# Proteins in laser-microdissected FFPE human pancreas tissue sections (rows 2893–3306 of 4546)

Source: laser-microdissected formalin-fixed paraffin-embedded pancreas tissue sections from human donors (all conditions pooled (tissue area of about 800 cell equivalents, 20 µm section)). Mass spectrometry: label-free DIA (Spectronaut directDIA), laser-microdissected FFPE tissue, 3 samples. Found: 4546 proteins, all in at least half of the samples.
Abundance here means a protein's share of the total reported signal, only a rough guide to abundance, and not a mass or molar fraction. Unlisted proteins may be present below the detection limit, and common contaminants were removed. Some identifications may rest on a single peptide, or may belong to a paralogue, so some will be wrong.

  USP9X, Ubiquitin carboxyl-terminal hydrolase 9X [65 ppm]
  TMF1, TATA element modulatory factor [65 ppm]
  PARP4, Protein mono-ADP-ribosyltransferase PARP4 [65 ppm]
  OXCT1, Succinyl-CoA:3-ketoacid coenzyme A transferase 1, mitochondrial [64 ppm]
  PAK2, Serine/threonine-protein kinase PAK 2 [64 ppm]
  AIP, AH receptor-interacting protein [64 ppm]
  PHYHIP/PHYHIPL, Phytanoyl-CoA hydroxylase-interacting protein [64 ppm]
  SLC35E1, Solute carrier family 35 member E1 [64 ppm]
  ATP5MG, ATP synthase F(0) complex subunit g, mitochondrial [64 ppm]
  ARHGAP1, Rho GTPase-activating protein 1 [64 ppm]
  AFMID, Kynurenine formamidase [64 ppm]
  AADAC, Arylacetamide deacetylase [64 ppm]
  DIS3, Exosome complex exonuclease RRP44 [64 ppm]
  PCIF1, mRNA (2'-O-methyladenosine-N(6)-)-methyltransferase [64 ppm]
  PPP1R12B, Protein phosphatase 1 regulatory subunit 12B [64 ppm]
  NUDT2, Bis(5'-nucleosyl)-tetraphosphatase [asymmetrical] [64 ppm]
  EIF3M, Eukaryotic translation initiation factor 3 subunit M [64 ppm]
  FAM20B, Glycosaminoglycan xylosylkinase [64 ppm]
  CYP27A1, Sterol 26-hydroxylase, mitochondrial [64 ppm]
  DNHD1, Dynein heavy chain domain-containing protein 1 [64 ppm]
  L1CAM, Neural cell adhesion molecule L1 [64 ppm]
  MAPKAPK2, MAP kinase-activated protein kinase 2 [64 ppm]
  AAMP, Angio-associated migratory cell protein [64 ppm]
  PROCR, Endothelial protein C receptor [64 ppm]
  PRCP, Lysosomal Pro-X carboxypeptidase [64 ppm]
  SPINT2, Kunitz-type protease inhibitor 2 [64 ppm]
  ZNF638, Zinc finger protein 638 [64 ppm]
  VPS50, Syndetin [64 ppm]
  CNPY3, Protein canopy homolog 3 [64 ppm]
  SYTL1, Synaptotagmin-like protein 1 [64 ppm]
  VAMP7, Vesicle-associated membrane protein 7 [64 ppm]
  CTR9, RNA polymerase-associated protein CTR9 homolog [64 ppm]
  TMEM209, Transmembrane protein 209 [64 ppm]
  NAA10, N-alpha-acetyltransferase 10 [64 ppm]
  GGT6, Glutathione hydrolase 6 [64 ppm]
  NEU1, Sialidase-1 [64 ppm]
  ARL6IP4, ADP-ribosylation factor-like protein 6-interacting protein 4 [64 ppm]
  DYNLT1, Dynein light chain Tctex-type 1 [64 ppm]
  CASC3, Protein CASC3 [64 ppm]
  CLIC2, Chloride intracellular channel protein 2 [63 ppm]
  UBE2O, (E3-independent) E2 ubiquitin-conjugating enzyme [63 ppm]
  INPP4B, Inositol polyphosphate 4-phosphatase type II [63 ppm]
  CROCC, Rootletin [63 ppm]
  JAM3, Junctional adhesion molecule C [63 ppm]
  ACSS2, Acetyl-coenzyme A synthetase, cytoplasmic [63 ppm]
  TSR1, Pre-rRNA-processing protein TSR1 homolog [63 ppm]
  APOB, Apolipoprotein B-100 [63 ppm]
  RBM15, RNA-binding protein 15 [63 ppm]
  CRYZ, Quinone oxidoreductase [63 ppm]
  LOXL4, Lysyl oxidase homolog 4 [63 ppm]
  ATP6V1H, V-type proton ATPase subunit H [63 ppm]
  CPNE1, Copine-1 [63 ppm]
  IGHM, Immunoglobulin heavy constant mu [63 ppm]
  TIMM44, Mitochondrial import inner membrane translocase subunit TIM44 [63 ppm]
  GUK1, Guanylate kinase [63 ppm]
  SMPD4, Sphingomyelin phosphodiesterase 4 [63 ppm]
  CAND2, Cullin-associated NEDD8-dissociated protein 2 [63 ppm]
  METTL1, tRNA (guanine-N(7)-)-methyltransferase [63 ppm]
  RBPJ, Recombining binding protein suppressor of hairless [63 ppm]
  UPF3B, Regulator of nonsense transcripts 3B [63 ppm]
  GUCY1B1, Guanylate cyclase soluble subunit beta-1 [63 ppm]
  TWSG1, Twisted gastrulation protein homolog 1 [63 ppm]
  NIF3L1, NIF3-like protein 1 [63 ppm]
  RRAS2, Ras-related protein R-Ras2 [63 ppm]
  VPS13A, Intermembrane lipid transfer protein VPS13A [63 ppm]
  ERICH5, Glutamate-rich protein 5 [63 ppm]
  IBA57, Iron-sulfur cluster assembly factor IBA57, mitochondrial [63 ppm]
  GNA13, Guanine nucleotide-binding protein subunit alpha-13 [63 ppm]
  C5, Complement C5 [63 ppm]
  KIF1A, Kinesin-like protein KIF1A [63 ppm]
  NUP188, Nucleoporin NUP188 [63 ppm]
  CA12, Carbonic anhydrase 12 [63 ppm]
  MACO1, Macoilin [62 ppm]
  PAK1IP1, p21-activated protein kinase-interacting protein 1 [62 ppm]
  WDR81, WD repeat-containing protein 81 [62 ppm]
  PPP1R18, Phostensin [62 ppm]
  PPTC7, Protein phosphatase PTC7 homolog [62 ppm]
  COG6, Conserved oligomeric Golgi complex subunit 6 [62 ppm]
  WASHC5, WASH complex subunit 5 [62 ppm]
  CTNNBL1, Beta-catenin-like protein 1 [62 ppm]
  TIMM10B, Mitochondrial import inner membrane translocase subunit Tim10 B [62 ppm]
  CYGB, Cytoglobin [62 ppm]
  VRK3, Serine/threonine-protein kinase VRK3 [62 ppm]
  NGLY1, Peptide-N(4)-(N-acetyl-beta-glucosaminyl)asparagine amidase [62 ppm]
  CTSZ, Cathepsin Z [62 ppm]
  TEX10, Testis-expressed protein 10 [62 ppm]
  ARID1B, AT-rich interactive domain-containing protein 1B [62 ppm]
  HDHD2, Haloacid dehalogenase-like hydrolase domain-containing protein 2 [62 ppm]
  MRPS27, Small ribosomal subunit protein mS27 [62 ppm]
  PSIP1, PC4 and SFRS1-interacting protein [62 ppm]
  SMARCE1, SWI/SNF-related matrix-associated actin-dependent regulator of chromatin subfamily E member 1 [62 ppm]
  PTPN6, Tyrosine-protein phosphatase non-receptor type 6 [62 ppm]
  TSC2, Tuberin [62 ppm]
  COX6A1, Cytochrome c oxidase subunit 6A1, mitochondrial [62 ppm]
  CFDP1, Craniofacial development protein 1 [62 ppm]
  TAOK1, Serine/threonine-protein kinase TAO1 [62 ppm]
  TIMM29, Mitochondrial import inner membrane translocase subunit Tim29 [62 ppm]
  MRI1, Methylthioribose-1-phosphate isomerase [62 ppm]
  ENSA, Alpha-endosulfine [62 ppm]
  PLOD3, Multifunctional procollagen lysine hydroxylase and glycosyltransferase LH3 [62 ppm]
  PNN, Pinin [62 ppm]
  GDI1, Rab GDP dissociation inhibitor alpha [62 ppm]
  FHIP2A, FHF complex subunit HOOK interacting protein 2A [62 ppm]
  ELP2, Elongator complex protein 2 [62 ppm]
  HNRNPLL, Heterogeneous nuclear ribonucleoprotein L-like [62 ppm]
  RPUSD3, Mitochondrial mRNA pseudouridine synthase RPUSD3 [61 ppm]
  RMDN3, Regulator of microtubule dynamics protein 3 [61 ppm]
  GTF3C3, General transcription factor 3C polypeptide 3 [61 ppm]
  AQP1, Aquaporin-1 [61 ppm]
  MCRIP1, Mapk-regulated corepressor-interacting protein 1 [61 ppm]
  PPIC, Peptidyl-prolyl cis-trans isomerase C [61 ppm]
  A1CF, APOBEC1 complementation factor [61 ppm]
  BSPRY, B box and SPRY domain-containing protein [61 ppm]
  VPREB1, Immunoglobulin iota chain [61 ppm]
  EPB41L4B, Band 4.1-like protein 4B [61 ppm]
  WDR55, WD repeat-containing protein 55 [61 ppm]
  LSG1, Large subunit GTPase 1 homolog [61 ppm]
  PDS5B, Sister chromatid cohesion protein PDS5 homolog B [61 ppm]
  PAFAH1B3, Platelet-activating factor acetylhydrolase IB subunit alpha1 [61 ppm]
  RUSF1, RUS family member 1 [61 ppm]
  FMOD, Fibromodulin [61 ppm]
  LYSMD2, LysM and putative peptidoglycan-binding domain-containing protein 2 [61 ppm]
  OSGEP, tRNA N6-adenosine threonylcarbamoyltransferase [61 ppm]
  POSTN, Periostin [61 ppm]
  SORL1, Sortilin-related receptor [61 ppm]
  TK2, Thymidine kinase 2, mitochondrial [61 ppm]
  ZC3H18, Zinc finger CCCH domain-containing protein 18 [61 ppm]
  ITGA2, Integrin alpha-2 [61 ppm]
  MYDGF, Myeloid-derived growth factor [61 ppm]
  SPRYD4, SPRY domain-containing protein 4 [61 ppm]
  PTRH1, Peptidyl-tRNA hydrolase [61 ppm]
  AS3MT, Arsenite methyltransferase [61 ppm]
  RDH13, Retinol dehydrogenase 13 [61 ppm]
  METTL17, Ribosome assembly protein METTL17, mitochondrial [61 ppm]
  SUMO2, Small ubiquitin-related modifier 2 [61 ppm]
  CCDC50, Coiled-coil domain-containing protein 50 [60 ppm]
  LARS2, Leucine--tRNA ligase, mitochondrial [60 ppm]
  SZRD1, SUZ RNA-binding domain-containing [60 ppm]
  MRPS10, Small ribosomal subunit protein uS10m [60 ppm]
  ATL3, Atlastin-3 [60 ppm]
  PUM2, Pumilio homolog 2 [60 ppm]
  ATM, Serine-protein kinase ATM [60 ppm]
  CAPRIN1, Caprin-1 [60 ppm]
  MRPS31, Small ribosomal subunit protein mS31 [60 ppm]
  ROCK2, Rho-associated protein kinase 2 [60 ppm]
  UBA2, SUMO-activating enzyme subunit 2 [60 ppm]
  GTF3C1, General transcription factor 3C polypeptide 1 [60 ppm]
  RPTOR, Regulatory-associated protein of mTOR [60 ppm]
  TRAPPC12, Trafficking protein particle complex subunit 12 [60 ppm]
  LRRFIP1, Leucine-rich repeat flightless-interacting protein 1 [60 ppm]
  HS2ST1, Heparan sulfate 2-O-sulfotransferase 1 [60 ppm]
  CTNNAL1, Alpha-catulin [60 ppm]
  MRPL24, Large ribosomal subunit protein uL24m [60 ppm]
  RPS17, Small ribosomal subunit protein eS17 [60 ppm]
  DLG4, Disks large homolog 4 [60 ppm]
  METAP1, Methionine aminopeptidase 1 [60 ppm]
  CAP1, Adenylyl cyclase-associated protein 1 [60 ppm]
  EFCAB5, EF-hand calcium-binding domain-containing protein 5 [60 ppm]
  COQ9, Ubiquinone biosynthesis protein COQ9, mitochondrial [60 ppm]
  SFXN2, Sideroflexin-2 [60 ppm]
  MPP1, 55 kDa erythrocyte membrane protein [60 ppm]
  ABCD3, ATP-binding cassette sub-family D member 3 [60 ppm]
  PIK3AP1, Phosphoinositide 3-kinase adapter protein 1 [60 ppm]
  RPS6KA1, Ribosomal protein S6 kinase alpha-1 [59 ppm]
  SLC12A4, Solute carrier family 12 member 4 [59 ppm]
  SCO2, Protein SCO2 homolog, mitochondrial [59 ppm]
  GRK2, Beta-adrenergic receptor kinase 1 [59 ppm]
  RNF213, E3 ubiquitin-protein ligase RNF213 [59 ppm]
  LYN, Tyrosine-protein kinase Lyn [59 ppm]
  LMCD1, LIM and cysteine-rich domains protein 1 [59 ppm]
  LSM6, U6 snRNA-associated Sm-like protein LSm6 [59 ppm]
  SBF1, Myotubularin-related protein 5 [59 ppm]
  GID8, Glucose-induced degradation protein 8 homolog [59 ppm]
  SRCAP, Helicase SRCAP [59 ppm]
  KIAA2013, Uncharacterized protein KIAA2013 [59 ppm]
  ERC1, ELKS/Rab6-interacting/CAST family member 1 [59 ppm]
  STAU2, Double-stranded RNA-binding protein Staufen homolog 2 [59 ppm]
  THTPA, Thiamine-triphosphatase [59 ppm]
  KIAA0319L, Dyslexia-associated protein KIAA0319-like protein [59 ppm]
  DNAJA2, DnaJ homolog subfamily A member 2 [59 ppm]
  ATP9A, Probable phospholipid-transporting ATPase IIA [59 ppm]
  BPNT2, Golgi-resident adenosine 3',5'-bisphosphate 3'-phosphatase [59 ppm]
  ERBB2, Receptor tyrosine-protein kinase erbB-2 [59 ppm]
  STRN4, Striatin-4 [59 ppm]
  CFB, Complement factor B [59 ppm]
  MTMR12, Myotubularin-related protein 12 [59 ppm]
  OTUD6B, Deubiquitinase OTUD6B [59 ppm]
  OXSR1, Serine/threonine-protein kinase OSR1 [59 ppm]
  NAGLU, Alpha-N-acetylglucosaminidase [59 ppm]
  PPIH, Peptidyl-prolyl cis-trans isomerase H [59 ppm]
  PRTN3, Myeloblastin [59 ppm]
  RAB35, Ras-related protein Rab-35 [59 ppm]
  FSCN1, Fascin [59 ppm]
  ABLIM1, Actin-binding LIM protein 1 [59 ppm]
  TTC21B, Tetratricopeptide repeat protein 21B [59 ppm]
  SNX15, Sorting nexin-15 [59 ppm]
  ARPP19, cAMP-regulated phosphoprotein 19 [58 ppm]
  PEX1, Peroxisomal ATPase PEX1 [58 ppm]
  ITPRID2, Protein ITPRID2 [58 ppm]
  MTIF2, Translation initiation factor IF-2, mitochondrial [58 ppm]
  AUP1, Lipid droplet-regulating VLDL assembly factor AUP1 [58 ppm]
  TECPR1, Tectonin beta-propeller repeat-containing protein 1 [58 ppm]
  MYO1A, Unconventional myosin-Ia [58 ppm]
  SLC25A12, Electrogenic aspartate/glutamate antiporter SLC25A12, mitochondrial [58 ppm]
  CORO7, Coronin-7 [58 ppm]
  CDK6, Cyclin-dependent kinase 6 [58 ppm]
  H2AC4/H2AC25, Histone H2A type 1-B/E [58 ppm]
  SEPHS1, Selenide, water dikinase 1 [58 ppm]
  TOX4, TOX high mobility group box family member 4 [58 ppm]
  RNASEH2A, Ribonuclease H2 subunit A [58 ppm]
  TESC, Calcineurin B homologous protein 3 [58 ppm]
  H1-5, Histone H1.5 [58 ppm]
  PDE4DIP, Myomegalin [58 ppm]
  NFS1, Cysteine desulfurase [58 ppm]
  SERPIND1, Heparin cofactor 2 [58 ppm]
  F12, Coagulation factor XII [58 ppm]
  PARD3B, Partitioning defective 3 homolog B [58 ppm]
  ELOVL7, Very long chain fatty acid elongase 7 [58 ppm]
  GYG1, Glycogenin-1 [58 ppm]
  GML, Glycosyl-phosphatidylinositol-anchored molecule-like protein [58 ppm]
  LARP4, La-related protein 4 [58 ppm]
  KIDINS220, Kinase D-interacting substrate of 220 kDa [58 ppm]
  CHORDC1, Cysteine and histidine-rich domain-containing protein 1 [58 ppm]
  CSTF2, Cleavage stimulation factor subunit 2 [58 ppm]
  ALG6, Dolichyl pyrophosphate Man9GlcNAc2 alpha-1,3-glucosyltransferase [58 ppm]
  SLC43A1, Large neutral amino acids transporter small subunit 3 [58 ppm]
  CPA4, Carboxypeptidase A4 [58 ppm]
  ARPIN, Arpin [58 ppm]
  ANKRD28, Serine/threonine-protein phosphatase 6 regulatory ankyrin repeat subunit A [58 ppm]
  CMA1, Chymase [58 ppm]
  OGFR, Opioid growth factor receptor [58 ppm]
  DYNLRB2/DYNLRB1, Dynein light chain roadblock-type 2 [58 ppm]
  PHF3, PHD finger protein 3 [58 ppm]
  ADA, Adenosine deaminase [58 ppm]
  ADNP, Activity-dependent neuroprotector homeobox protein [58 ppm]
  THOP1, Thimet oligopeptidase [58 ppm]
  GABPA, GA-binding protein alpha chain [57 ppm]
  SLTM, SAFB-like transcription modulator [57 ppm]
  FNDC3B, Fibronectin type III domain-containing protein 3B [57 ppm]
  EDC3, Enhancer of mRNA-decapping protein 3 [57 ppm]
  FYCO1, FYVE and coiled-coil domain-containing protein 1 [57 ppm]
  SLC35B2, Adenosine 3'-phospho 5'-phosphosulfate transporter 1 [57 ppm]
  PIGO, GPI ethanolamine phosphate transferase 3, catalytic subunit [57 ppm]
  ITIH1, Inter-alpha-trypsin inhibitor heavy chain H1 [57 ppm]
  ANO10, Anoctamin-10 [57 ppm]
  SCARB2, Lysosome membrane protein 2 [57 ppm]
  VPS35L, VPS35 endosomal protein-sorting factor-like [57 ppm]
  TBCEL, Tubulin-specific chaperone cofactor E-like protein [57 ppm]
  XIRP2, Xin actin-binding repeat-containing protein 2 [57 ppm]
  YTHDC2, 3'-5' RNA helicase YTHDC2 [57 ppm]
  EXOG, Nuclease EXOG, mitochondrial [57 ppm]
  NUDT12, NAD-capped RNA hydrolase NUDT12 [57 ppm]
  PQBP1, Polyglutamine-binding protein 1 [57 ppm]
  UPRT, Uracil phosphoribosyltransferase homolog [57 ppm]
  CAB39, Calcium-binding protein 39 [57 ppm]
  ACAD10, Acyl-CoA dehydrogenase family member 10 [57 ppm]
  TUBGCP6, Gamma-tubulin complex component 6 [57 ppm]
  SETD3, Actin-histidine N-methyltransferase [57 ppm]
  DHX38, Pre-mRNA-splicing factor ATP-dependent RNA helicase PRP16 [57 ppm]
  EIF4E2, Eukaryotic translation initiation factor 4E type 2 [57 ppm]
  HYCC1, Hyccin [57 ppm]
  ACE, Angiotensin-converting enzyme [56 ppm]
  NOP10, H/ACA ribonucleoprotein complex subunit 3 [56 ppm]
  AKAP17A, A-kinase anchor protein 17A [56 ppm]
  RAB6C, Ras-related protein Rab-6C [56 ppm]
  ASAH1, Acid ceramidase [56 ppm]
  RPL37A, Large ribosomal subunit protein eL43 [56 ppm]
  COX7A2L, Cytochrome c oxidase subunit 7A2-like, mitochondrial [56 ppm]
  TDRD3, Tudor domain-containing protein 3 [56 ppm]
  DDX18, ATP-dependent RNA helicase DDX18 [56 ppm]
  BHLHA15, Class A basic helix-loop-helix protein 15 [56 ppm]
  SUN1, SUN domain-containing protein 1 [56 ppm]
  FGD3, FYVE, RhoGEF and PH domain-containing protein 3 [56 ppm]
  RSRC1, Serine/Arginine-related protein 53 [56 ppm]
  MBD2, Methyl-CpG-binding domain protein 2 [56 ppm]
  MRRF, Ribosome-recycling factor, mitochondrial [56 ppm]
  PARD3, Partitioning defective 3 homolog [56 ppm]
  SLC35A5, UDP-sugar transporter protein SLC35A5 [56 ppm]
  CNOT6, CCR4-NOT transcription complex subunit 6 [56 ppm]
  SNRNP40, U5 small nuclear ribonucleoprotein 40 kDa protein [56 ppm]
  STAG1, Cohesin subunit SA-1 [56 ppm]
  CUTA, Protein CutA [56 ppm]
  SGSM3, Small G protein signaling modulator 3 [56 ppm]
  BIN2, Bridging integrator 2 [56 ppm]
  AQR, RNA helicase aquarius [56 ppm]
  AAK1, AP2-associated protein kinase 1 [56 ppm]
  CMTR1, Cap-specific mRNA (nucleoside-2'-O-)-methyltransferase 1 [56 ppm]
  SRRM1, Serine/arginine repetitive matrix protein 1 [56 ppm]
  FAM107B, Protein FAM107B [56 ppm]
  TRMT1, tRNA (guanine(26)-N(2))-dimethyltransferase [56 ppm]
  ABI3, ABI gene family member 3 [56 ppm]
  ESRP2, Epithelial splicing regulatory protein 2 [56 ppm]
  PM20D1, N-fatty-acyl-amino acid synthase/hydrolase PM20D1 [56 ppm]
  DNASE1, Deoxyribonuclease-1 [56 ppm]
  IPO7, Importin-7 [56 ppm]
  PDLIM3, PDZ and LIM domain protein 3 [56 ppm]
  IL22RA1, Interleukin-22 receptor subunit alpha-1 [56 ppm]
  DHRS3, Short-chain dehydrogenase/reductase 3 [56 ppm]
  CLPX, ATP-dependent clpX-like chaperone, mitochondrial [56 ppm]
  SGTA, Small glutamine-rich tetratricopeptide repeat-containing protein alpha [56 ppm]
  EHHADH, Peroxisomal bifunctional enzyme [56 ppm]
  C8A, Complement component C8 alpha chain [55 ppm]
  TPP2, Tripeptidyl-peptidase 2 [55 ppm]
  TWF2, Twinfilin-2 [55 ppm]
  VBP1, Prefoldin subunit 3 [55 ppm]
  GRIPAP1, GRIP1-associated protein 1 [55 ppm]
  LRRC1, Leucine-rich repeat-containing protein 1 [55 ppm]
  RDH10, Retinol dehydrogenase 10 [55 ppm]
  TMUB1, Transmembrane and ubiquitin-like domain-containing protein 1 [55 ppm]
  SMARCA4, SWI/SNF-related matrix-associated actin-dependent regulator of chromatin subfamily A member 4 [55 ppm]
  MYLK, Myosin light chain kinase, smooth muscle [55 ppm]
  RNF114, E3 ubiquitin-protein ligase RNF114 [55 ppm]
  INSR, Insulin receptor [55 ppm]
  IGLC2/IGLC3, Immunoglobulin lambda constant 2 [55 ppm]
  EPN1, Epsin-1 [55 ppm]
  RAB8A, Ras-related protein Rab-8A [55 ppm]
  ABI1, Abl interactor 1 [55 ppm]
  MRPL34, Large ribosomal subunit protein bL34m [55 ppm]
  ERGIC2, Endoplasmic reticulum-Golgi intermediate compartment protein 2 [55 ppm]
  GAS2, Growth arrest-specific protein 2 [55 ppm]
  DIAPH1, Protein diaphanous homolog 1 [55 ppm]
  RABEP2, Rab GTPase-binding effector protein 2 [55 ppm]
  PPP4C, Serine/threonine-protein phosphatase 4 catalytic subunit [55 ppm]
  GPAA1, GPI-anchor transamidase component GPAA1 [55 ppm]
  PALM3, Paralemmin-3 [55 ppm]
  TLR3, Toll-like receptor 3 [55 ppm]
  RBM22, Pre-mRNA-splicing factor RBM22 [55 ppm]
  PPIL2, RING-type E3 ubiquitin-protein ligase PPIL2 [55 ppm]
  ELAC1, Zinc phosphodiesterase ELAC protein 1 [55 ppm]
  DDX52, Probable ATP-dependent RNA helicase DDX52 [55 ppm]
  GPD2, Glycerol-3-phosphate dehydrogenase, mitochondrial [55 ppm]
  PCDHA8, Protocadherin alpha-8 [55 ppm]
  PPP2R2A, Serine/threonine-protein phosphatase 2A 55 kDa regulatory subunit B alpha isoform [55 ppm]
  EIF3K, Eukaryotic translation initiation factor 3 subunit K [55 ppm]
  PPP1R3D, Protein phosphatase 1 regulatory subunit 3D [54 ppm]
  DBNL, Drebrin-like protein [54 ppm]
  POLE3, DNA polymerase epsilon subunit 3 [54 ppm]
  SNRPD3, Small nuclear ribonucleoprotein Sm D3 [54 ppm]
  RNASEH2B, Ribonuclease H2 subunit B [54 ppm]
  BICDL2, BICD family-like cargo adapter 2 [54 ppm]
  PPP1R8, Nuclear inhibitor of protein phosphatase 1 [54 ppm]
  GLYR1, Cytokine-like nuclear factor N-PAC [54 ppm]
  CAMK2D, Calcium/calmodulin-dependent protein kinase type II subunit delta [54 ppm]
  TTC27, Tetratricopeptide repeat protein 27 [54 ppm]
  BROX, BRO1 domain-containing protein BROX [54 ppm]
  PTK7, Inactive tyrosine-protein kinase 7 [54 ppm]
  SNX5, Sorting nexin-5 [54 ppm]
  UBQLN1, Ubiquilin-1 [54 ppm]
  EXOC5, Exocyst complex component 5 [54 ppm]
  EMC10, ER membrane protein complex subunit 10 [54 ppm]
  CPSF1, Cleavage and polyadenylation specificity factor subunit 1 [54 ppm]
  TAB1, TGF-beta-activated kinase 1 and MAP3K7-binding protein 1 [54 ppm]
  RBM6, RNA-binding protein 6 [54 ppm]
  PARP9, Protein mono-ADP-ribosyltransferase PARP9 [54 ppm]
  RABGAP1L, Rab GTPase-activating protein 1-like [54 ppm]
  BABAM2, BRISC and BRCA1-A complex member 2 [54 ppm]
  GTF3C4, General transcription factor 3C polypeptide 4 [54 ppm]
  MCL1, Induced myeloid leukemia cell differentiation protein Mcl-1 [54 ppm]
  CDC42EP4, Cdc42 effector protein 4 [54 ppm]
  EXOC8, Exocyst complex component 8 [54 ppm]
  MARS2, Methionine--tRNA ligase, mitochondrial [54 ppm]
  TSG101, Tumor susceptibility gene 101 protein [53 ppm]
  ATG5, Autophagy protein 5 [53 ppm]
  DCUN1D1, DCN1-like protein 1 [53 ppm]
  ZNF622, Cytoplasmic 60S subunit biogenesis factor ZNF622 [53 ppm]
  MSH6, DNA mismatch repair protein Msh6 [53 ppm]
  UPF3A, Regulator of nonsense transcripts 3A [53 ppm]
  RBM12B, RNA-binding protein 12B [53 ppm]
  PARS2, Probable proline--tRNA ligase, mitochondrial [53 ppm]
  EPHA4, Ephrin type-A receptor 4 [53 ppm]
  ATP6V1F, V-type proton ATPase subunit F [53 ppm]
  METAP2, Methionine aminopeptidase 2 [53 ppm]
  ANO6, Anoctamin-6 [53 ppm]
  ENTPD3, Ectonucleoside triphosphate diphosphohydrolase 3 [53 ppm]
  DBN1, Drebrin [53 ppm]
  ZCCHC8, Zinc finger CCHC domain-containing protein 8 [53 ppm]
  GTPBP1, GTP-binding protein 1 [53 ppm]
  ACSF2, Medium-chain acyl-CoA ligase ACSF2, mitochondrial [53 ppm]
  ZNF185, Zinc finger protein 185 [53 ppm]
  NRBP1, Nuclear receptor-binding protein [53 ppm]
  CLCN7, H(+)/Cl(-) exchange transporter 7 [53 ppm]
  MAGI1, Membrane-associated guanylate kinase, WW and PDZ domain-containing protein 1 [53 ppm]
  CLDN3, Claudin-3 [53 ppm]
  OLFM4, Olfactomedin-4 [53 ppm]
  SERPINE2, Glia-derived nexin [53 ppm]
  RAB3GAP1, Rab3 GTPase-activating protein catalytic subunit [53 ppm]
  ACTR10, Actin-related protein 10 [53 ppm]
  ALDH4A1, Delta-1-pyrroline-5-carboxylate dehydrogenase, mitochondrial [53 ppm]
  NAXE, NAD(P)H-hydrate epimerase [53 ppm]
  RRS1, Ribosome biogenesis regulatory protein homolog [53 ppm]
  SH2D4A, SH2 domain-containing protein 4A [52 ppm]
  ARMC8, Armadillo repeat-containing protein 8 [52 ppm]
  CTDSP1, Carboxy-terminal domain RNA polymerase II polypeptide A small phosphatase 1 [52 ppm]
  ATG2B, Autophagy-related protein 2 homolog B [52 ppm]
  ZFY/ZFX, Zinc finger Y-chromosomal protein [52 ppm]
  RHOG, Rho-related GTP-binding protein RhoG [52 ppm]
  MAT2B, Methionine adenosyltransferase 2 subunit beta [52 ppm]
  NEBL, Nebulette [52 ppm]
  MTHFS, 5-formyltetrahydrofolate cyclo-ligase [52 ppm]
  CLPTM1, Putative lipid scramblase CLPTM1 [52 ppm]
  PTK2, Focal adhesion kinase 1 [52 ppm]
  MAP2K2, Dual specificity mitogen-activated protein kinase kinase 2 [52 ppm]
  CATSPER4, Cation channel sperm-associated protein 4 [52 ppm]
  CDKN2AIPNL, CDKN2AIP N-terminal-like protein [52 ppm]
  GRB7, Growth factor receptor-bound protein 7 [52 ppm]
  MMP9, Matrix metalloproteinase-9 [52 ppm]
  SDR39U1, Epimerase family protein SDR39U1 [51 ppm]
  PRXL2C, Peroxiredoxin-like 2C [51 ppm]
  C6orf47, Uncharacterized protein C6orf47 [51 ppm]
  SKP1, S-phase kinase-associated protein 1 [51 ppm]
  BCL2L13, Bcl-2-like protein 13 [51 ppm]
  VAMP3, Vesicle-associated membrane protein 3 [51 ppm]
  SMAP2, Stromal membrane-associated protein 2 [51 ppm]
  CTDP1, RNA polymerase II subunit A C-terminal domain phosphatase [51 ppm]